Mus musculus YJ005_MOUSE (Uncharacterized protein FLJ45252 homolog) [Q6PIU9]

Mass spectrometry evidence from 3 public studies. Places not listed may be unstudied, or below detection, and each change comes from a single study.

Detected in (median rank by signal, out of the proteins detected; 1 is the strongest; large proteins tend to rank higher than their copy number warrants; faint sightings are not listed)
- T cells	rank 880 of 1600 (1 study)
- ovary	rank 2400 of 7900 (1 study)
- testis	rank 3800 of 8400 (1 study)